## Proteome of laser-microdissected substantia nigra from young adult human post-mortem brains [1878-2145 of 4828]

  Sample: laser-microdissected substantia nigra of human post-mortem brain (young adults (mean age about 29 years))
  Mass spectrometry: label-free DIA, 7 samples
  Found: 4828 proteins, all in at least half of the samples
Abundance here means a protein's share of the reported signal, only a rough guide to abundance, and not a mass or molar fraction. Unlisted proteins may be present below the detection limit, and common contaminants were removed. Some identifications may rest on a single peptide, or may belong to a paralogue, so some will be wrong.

HDAC1/HDAC2 [Q13547]: 40 ppm; RPS29 [P62273]: 40 ppm; MTX1 [Q13505]: 40 ppm; ARSA [P15289]: 40 ppm; WASL [O00401]: 40 ppm; SH3GL3 [Q99963]: 40 ppm; HNMT [P50135]: 40 ppm; POTEJ [P0CG39]: 40 ppm; C1QA [P02745]: 40 ppm; RPL28 [P46779]: 40 ppm; TMEM230 [Q96A57]: 40 ppm; KCNMA1 [A0A1W2PNQ3]: 40 ppm; ISCA2 [Q86U28]: 40 ppm; AHSG [P02765]: 40 ppm.
TJP1 [A0A0G2JNH2]: 40 ppm; SHISA4 [Q96DD7]: 40 ppm; SLC8A1 [P32418]: 40 ppm; INPP4A [Q96PE3]: 40 ppm; RPS3A [P61247]: 40 ppm; SORT1 [Q99523]: 40 ppm; TMEM35A [Q53FP2]: 40 ppm; SEC13 [P55735]: 40 ppm; PRKACB [P22694]: 40 ppm; SRGAP2 [O75044]: 40 ppm; Actin-related protein 2/3 complex subunit 1A (A0A1W2PNV4): 40 ppm; RAB12 [A0A3B3ITT1]: 40 ppm; UQCC2 [Q9BRT2]: 39 ppm; NIT1 [Q86X76]: 39 ppm.
TAGLN3 [Q9UI15]: 39 ppm; EXOC4 [Q96A65]: 39 ppm; ABHD16A [O95870]: 39 ppm; CAMK1 [Q14012]: 39 ppm; PRDX4 [Q13162]: 39 ppm; MYO18A [Q92614]: 39 ppm; VAC14 [Q08AM6]: 39 ppm; CCS [O14618]: 39 ppm; ABHD11 [Q8NFV4]: 39 ppm; GART [P22102]: 39 ppm; DYNLT3 [P51808]: 39 ppm; KANK4 [Q5T7N3]: 39 ppm; DDX17 [Q92841]: 39 ppm; PSMD6 [Q15008]: 39 ppm.
HMGCS1 [Q01581]: 39 ppm; RPL5 [P46777]: 39 ppm; ADSS2 [P30520]: 39 ppm; CEP192 [Q8TEP8]: 39 ppm; HTRA2 [O43464]: 39 ppm; SLC20A2 [Q08357]: 39 ppm; SNPH [O15079]: 39 ppm; DDRGK1 [Q96HY6]: 39 ppm; TRAPPC4 [Q9Y296]: 39 ppm; MT-ND5 [P03915]: 39 ppm; RAB1A [P62820]: 38 ppm; THOP1 [P52888]: 38 ppm; SLC4A3 [P48751]: 38 ppm; UBE2O [Q9C0C9]: 38 ppm.
TCF25 [Q9BQ70]: 38 ppm; NDUFAF2 [Q8N183]: 38 ppm; TARS1 [P26639]: 38 ppm; TNS3 [Q68CZ2]: 38 ppm; AGAP2 [Q99490]: 38 ppm; NDUFS7 [O75251]: 38 ppm; PSMD8 [P48556]: 38 ppm; CLSTN1 [O94985]: 38 ppm; WBP2 [Q969T9]: 38 ppm; PI4K2A [Q9BTU6]: 38 ppm; ATXN2L [Q8WWM7]: 38 ppm; RABGGTB [P53611]: 38 ppm; IGLON5 [A6NGN9]: 38 ppm; LZTFL1 [Q9NQ48]: 38 ppm.
NCOA7 [Q8NI08]: 38 ppm; CYSTM1 [Q9H1C7]: 38 ppm; GDPD1 [Q8N9F7]: 38 ppm; FAHD1 [Q6P587]: 38 ppm; SPARC [P09486]: 38 ppm; CLCN7 [P51798]: 38 ppm; CAMKK2 [Q96RR4]: 38 ppm; RPL32 [P62910]: 38 ppm; TSC22D4 [Q9Y3Q8]: 38 ppm; ILVBL [A1L0T0]: 38 ppm; NID1 [P14543]: 38 ppm; TMED10 [P49755]: 38 ppm; ADGRL1 [O94910]: 38 ppm; LRRC40 [Q9H9A6]: 38 ppm.
FAM136A [Q96C01]: 38 ppm; PSMD13 [Q9UNM6]: 37 ppm; FAH [P16930]: 37 ppm; SCN1B [Q07699]: 37 ppm; BCR [P11274]: 37 ppm; DTNA [A0A7P0TBH9]: 37 ppm; UBXN6 [Q9BZV1]: 37 ppm; FERMT2 [H0YJ34]: 37 ppm; DBT [P11182]: 37 ppm; ATG7 [O95352]: 37 ppm; PSPC1 [Q8WXF1]: 37 ppm; SPTBN4 [Q9H254]: 37 ppm; AKT3 [Q9Y243]: 37 ppm; REM2 [Q8IYK8]: 37 ppm.
PTPRA [P18433]: 37 ppm; GNG2 [P59768]: 37 ppm; CSK [P41240]: 37 ppm; SYT5 [O00445]: 37 ppm; ELAPOR2 [A8MWY0]: 37 ppm; SRPRB [Q9Y5M8]: 37 ppm; NDUFA5 [Q16718]: 37 ppm; SETD7 [Q8WTS6]: 37 ppm; ASMTL [O95671]: 37 ppm; BBOX1 [O75936]: 37 ppm; SF3A3 [Q12874]: 37 ppm; VWA5A [O00534]: 37 ppm; RPS7 [P62081]: 37 ppm; TWF2 [Q6IBS0]: 37 ppm.
RCAN1 [P53805]: 37 ppm; PLCG1 [P19174]: 37 ppm; ERC1 [Q8IUD2]: 37 ppm; RAD23A [P54725]: 37 ppm; PITPNM1 [O00562]: 37 ppm; PPM1F [P49593]: 37 ppm; MYL6B [P14649]: 37 ppm; SEC31A [O94979]: 36 ppm; FUBP1 [Q96AE4]: 36 ppm; TMEM109 [Q9BVC6]: 36 ppm; NAT8L [Q8N9F0]: 36 ppm; SLC25A23 [Q9BV35]: 36 ppm; PPBP [P02775]: 36 ppm; TM9SF3 [Q9HD45]: 36 ppm.
PTGR2 [Q8N8N7]: 36 ppm; UBA6 [A0AVT1]: 36 ppm; SERPINB9 [P50453]: 36 ppm; B2M [P61769]: 36 ppm; PLBD1 [Q6P4A8]: 36 ppm; TXNRD2 [Q9NNW7]: 36 ppm; SKIC2 [Q15477]: 36 ppm; COL4A3 [Q01955]: 36 ppm; ANKRD63 [C9JTQ0]: 36 ppm; NRXN3 [Q9Y4C0]: 36 ppm; TOMM6 [Q96B49]: 36 ppm; QPRT [Q15274]: 36 ppm; RAB9A [P51151]: 36 ppm; WDR47 [O94967]: 36 ppm.
LMAN1 [P49257]: 36 ppm; MRPL12 [P52815]: 36 ppm; UBE3A [Q05086]: 36 ppm; PANK4 [Q9NVE7]: 36 ppm; RBX1 [P62877]: 36 ppm; RSU1 [Q15404]: 36 ppm; XPO7 [Q9UIA9]: 36 ppm; RABL6 [Q3YEC7]: 36 ppm; RPL10A [P62906]: 36 ppm; PPOX [P50336]: 36 ppm; PRPSAP2 [O60256]: 36 ppm; AMER2 [Q8N7J2]: 36 ppm; AIG1 [Q9NVV5]: 36 ppm; DNAJC7 [Q99615]: 36 ppm.
BCKDHB [P21953]: 36 ppm; RAB2B [Q8WUD1]: 36 ppm; UROD [P06132]: 36 ppm; MRPL1 [Q9BYD6]: 36 ppm; IDH1 [O75874]: 36 ppm; DNAJB6 [O75190]: 36 ppm; CDK18 [Q07002]: 36 ppm; DMAC2L [Q99766]: 35 ppm; NBAS [A2RRP1]: 35 ppm; DAB2IP [Q5VWQ8]: 35 ppm; ATP6V1F [Q16864]: 35 ppm; PLAAT3 [P53816]: 35 ppm; PPM1B [O75688]: 35 ppm; RPL36A/RPL36AL [P83881]: 35 ppm.
UBR4 [Q5T4S7]: 35 ppm; RPL27A [P46776]: 35 ppm; AP3D1 [O14617]: 35 ppm; TM7SF2 [O76062]: 35 ppm; MFSD6 [Q6ZSS7]: 35 ppm; EIF4E [P06730]: 35 ppm; MOB2 [Q70IA6]: 35 ppm; CYTH1 [Q15438]: 35 ppm; CTPS1 [P17812]: 35 ppm; ASPSCR1 [Q9BZE9]: 35 ppm; PMPCA [Q10713]: 35 ppm; DDX6 [P26196]: 35 ppm; NIPA1 [Q7RTP0]: 35 ppm; IQSEC2 [Q5JU85]: 35 ppm.
FKBP8 [Q14318]: 35 ppm; ANXA4 [P09525]: 35 ppm; DNAJB1 [P25685]: 35 ppm; GPRIN3 [Q6ZVF9]: 35 ppm; LSM12 [Q3MHD2]: 35 ppm; PRPF19 [Q9UMS4]: 35 ppm; KIF3A [Q9Y496]: 35 ppm; SRSF4 [Q08170]: 35 ppm; CORO2B [Q9UQ03]: 35 ppm; TRMT112 [Q9UI30]: 35 ppm; ACTR3B [Q9P1U1]: 34 ppm; CSNK2A2 [P19784]: 34 ppm; SNX4 [O95219]: 34 ppm; SLC14A1 [Q13336]: 34 ppm.
DNM2 [P50570]: 34 ppm; ARPC1B [O15143]: 34 ppm; SUMO1P1/SUMO1 [G2XKQ0]: 34 ppm; SACM1L [Q9NTJ5]: 34 ppm; NT5C2 [P49902]: 34 ppm; OXSR1 [O95747]: 34 ppm; MOGS [Q13724]: 34 ppm; SPATA20 [Q8TB22]: 34 ppm; FKBP5 [Q13451]: 34 ppm; CERS1 [P27544]: 34 ppm; ATP1B3 [P54709]: 34 ppm; FAHD2A [Q96GK7]: 34 ppm; RRAGD [Q9NQL2]: 34 ppm; RAB27B [O00194]: 34 ppm.
TOR1A [O14656]: 34 ppm; PSMD11 [O00231]: 34 ppm; CLASP1 [F8WA11]: 34 ppm; GBA2 [Q9HCG7]: 34 ppm; THNSL1 [Q8IYQ7]: 34 ppm; BCKDHA [P12694]: 34 ppm; NF1 [P21359]: 34 ppm; S100B [P04271]: 34 ppm; CCDC50 [Q8IVM0]: 34 ppm; RABEP1 [Q15276]: 34 ppm; RPL36 [Q9Y3U8]: 34 ppm; FMR1 [G3V0J0]: 34 ppm; APOB [P04114]: 34 ppm; ZFYVE19 [Q96K21]: 34 ppm.
OCRL [Q01968]: 34 ppm; VPS52 [Q8N1B4]: 34 ppm; PIP4K2A [P48426]: 34 ppm; SRP9 [P49458]: 33 ppm; EHD1 [Q9H4M9]: 33 ppm; RTN4IP1 [Q8WWV3]: 33 ppm; ITM2C [Q9NQX7]: 33 ppm; LYPLAL1 [Q5VWZ2]: 33 ppm; SLC27A1 [Q6PCB7]: 33 ppm; ABCE1 [P61221]: 33 ppm; AIP [O00170]: 33 ppm; GRK2 [P25098]: 33 ppm; PRRT1 [Q99946]: 33 ppm; GRSF1 [Q12849]: 33 ppm.
CHMP2B [Q9UQN3]: 33 ppm; RUFY1 [Q96T51]: 33 ppm; XPO1 [O14980]: 33 ppm; UBL4A [P11441]: 33 ppm; ATXN10 [Q9UBB4]: 33 ppm; ELP1 [O95163]: 33 ppm; NMD3 [Q96D46]: 33 ppm; ARMCX3 [Q9UH62]: 33 ppm; DPP10 [Q8N608]: 33 ppm; G3BP2 [Q9UN86]: 33 ppm; CNTFR [P26992]: 33 ppm; ACACA [Q13085]: 33 ppm; ARL15 [Q9NXU5]: 33 ppm; UBE4A [Q14139]: 33 ppm.
LCMT1 [Q9UIC8]: 33 ppm; TMEM263 [Q8WUH6]: 33 ppm; RBMX [P38159]: 33 ppm; STARD10 [Q9Y365]: 33 ppm; HM13 [Q8TCT9]: 33 ppm; PDE1A [P54750]: 33 ppm; SMYD3 [Q9H7B4]: 33 ppm; TRIO [O75962]: 33 ppm; TOMM22 [Q9NS69]: 33 ppm; CUL3 [Q13618]: 33 ppm; RPS5 [P46782]: 33 ppm; SCG5 [P05408]: 33 ppm; RPL19 [P84098]: 33 ppm; TGM2 [P21980]: 33 ppm.
NPM2 [Q86SE8]: 33 ppm; EMC2 [Q15006]: 33 ppm.